Title: treC Alpha,alpha-phosphotrehalase, Staphylococcus aureus

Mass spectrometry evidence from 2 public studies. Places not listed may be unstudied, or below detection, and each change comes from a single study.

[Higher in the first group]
* 6 h vs 3 h of growth, in cells of Staphylococcus aureus USA300 LAC grown in TSB: 2.4-fold (n=4)
* 16 h vs 3 h of growth, in cells of Staphylococcus aureus USA300 LAC grown in TSB: 1.5-fold (n=4)

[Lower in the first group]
* 6 µM L15 (5 h) vs DMSO, in Staphylococcus aureus USA300 Lac (JE2) cells: 1.8-fold (n=4)